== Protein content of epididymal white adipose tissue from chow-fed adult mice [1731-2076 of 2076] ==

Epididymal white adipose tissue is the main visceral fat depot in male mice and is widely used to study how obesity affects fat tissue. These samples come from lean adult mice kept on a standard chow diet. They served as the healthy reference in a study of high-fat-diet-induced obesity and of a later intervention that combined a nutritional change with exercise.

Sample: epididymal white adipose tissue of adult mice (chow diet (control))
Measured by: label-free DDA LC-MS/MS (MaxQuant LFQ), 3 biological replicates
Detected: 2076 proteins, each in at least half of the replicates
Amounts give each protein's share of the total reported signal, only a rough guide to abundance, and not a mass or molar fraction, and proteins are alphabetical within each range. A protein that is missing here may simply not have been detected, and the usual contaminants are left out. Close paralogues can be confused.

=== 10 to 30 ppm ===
Ace
Acot13
Acss2
Acy1
Adgre5
Adpgk
Adprs
Agt
Aldh1a2
Aldh1a3
Alg5
Amdhd2
Anp32e
Apex1
Arfgap2
Arg1
Arl8b
Aspa
Atg7
Atl2
Atp1b3
Atp6v1h
C2
Cd47
Cd81
Ces2c/Ces2a/Ces2e/…
Chid1
Chmp1a
Chtop
Cidec
Cmas
Cmpk2
Col1a1
Colgalt1
Commd9
Cops2
Coq9
Creld2
Cryzl2
Csk
Csnk2b
Cyfip1
Cyrib
Dhtkd1
Diaph1
Dmd
Dnajb11
Dnajc8
Dpep1
Dpm1
Dpp7
Eif2s2
Emc3
Ergic1
Ethe1
Fbln2
Fhit
Fmo5
Fmr1
Ftl1
Gclm
Gorasp2
Gosr2
Grb2
Hdac1/Hdac2
Hdhd3
Hk2
Hmgcs1
Hmox2
Hnrnph1
Hook3
Idi1
Ighv3-6
Iscu
Itgb5
Lhpp
Lrrc47
Lsm3
Lsm4
Lsm7
Ltbp4
Macrod1
Magohb/Magoh
Map7d1
Mapre2
Matr3
Mbl1
Mbl2
Mix23
Mrpl27
Mtarc1
Mtfr1l
Mup2
Mustn1
Ncln
Ndufb3
Nfs1
Nisch
Nmi
Nol3
Nrxn2
Nudt3
Os9
Osbpl9
Pcbd1
Pcnp
Pcyt1a
Pdlim7
Pecr
Pfn2
Pgghg
Pgm3
Pgrmc2
Phldb1
Phykpl
Plaat3
Plek
Poglut1
Poldip2
Ppil1
Ppp1r11
Ppp1r9b
Ppp2r1b
Prorsd1
Psmd10
Ptbp3
Pter
Ptges
Ptp4a2
Pxdn
Pycr2
Rab21
Rab39a
Rarres2
Rars1
Rbm14
Rbp7
Rcc2
Rhob
Rimoc1
Rnaset2b/Rnaset2a
Saa4
Scfd1
Scly
Scrn2
Sec23ip
Sec62
Sephs2
Septin6
Sf1
Sgpl1
Slc25a11
Slc25a20
Smarce1
Srsf10
Stxbp2
Sumo1
Szrd1
Tacc1
Tars1
Tmlhe
Tppp
Trappc3
Ttll12
Txn2
Uba5
Ube2i
Unc119
Urod
Vps25
Vps4a
Wasf2
Wdr13
Yap1

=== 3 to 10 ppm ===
Aamdc
Aarsd1
Abcd3
Abcf1
Abi1
Acot8
Acp2
Acss3
Actr10
Adam10
Adrm1
Agfg2
Akr1c6
Ap3m1
Ap3s1
Atp6v0d1
Bzw1
C1qbp
Ccdc91
Cd99
Cda
Cdk4
Cdo1
Cep170
Cfdp1
Chmp1b1
Chmp2a
Clic5
Cluh
Cnp
Coa6
Col3a1
Cops4
Cops6
Copz1
Cpb2
Cpne2
Cps1
Cpt1a
Ctbs
Cth
Dctn5
Ddi2
Denr
Dhx15
Dnajc2
Dnm1l
Dpyd
Eif2s3y
Eif3m
Epn1
Fam114a1
Fnta
Folh1
Fut11
Gfer
Gfpt1
Ghr
Glb1l2
Gltp
Gmppa
Gpat3
Gpc4
Gys1
Hras
Hspa4l
Hsph1
Icam1
Icam2
Igfbp4
Itga5
Itgav
Kpna3
Krt7
Lamtor4
Lep
Lgalsl
Lnpep
Lrrn4
Lsm2
Lsm5
Lyve1
Map1a
Map4k4/Mink1/Tnik
Mars1
Mmgt1
Mpc2
Mrpl15
Mrpl24
Mrps26
Msrb3
Mtres1
Mup3
Nek9
Nhlrc2
Nmral1
Nrbp1
Nrip2
Nsdhl
Nudt16
Optn
Osbp
Osbpl11
Otud6b
P4ha1
Pdlim2
Pex14
Pex5
Pip4k2a
Pklr
Pld4
Pm20d1
Ppcs
Ppp1cc
Prrc2c
Psmd12
Pspc1
Ptgr1
Ptgs1
UPF0598 protein C8orf82 homolog (Q8VE95)
Qsox1
Rab34
Rbms1/Rbms3
Rbpms
Retsat
Rmdn3
Rragc
S100a16
Sco1
Scrn1
Sel1l
Selenop
Serpina10
Sf3a1
Sf3a2
Shmt1
Snf8
Snrpe
Snta1
Sparcl1
Spta1
Sra1
Srp14
Stambp
Stk24/Stk26
Sts
Sugt1
Sult1e1
Swap70
Tbl1x
Timm44
Tomm34
Tra2b
Tsfm
Uba2
Uchl3/Uchl4
Ugdh
Uox
Vps26b
Vps36
Vps45
Wdr5
Wipf1
Zpr1

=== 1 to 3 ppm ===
Commd10
Dnaja4
Isoc2b
Lgals12
Lsm1
Mcrip1
Mtmr2
Tsg101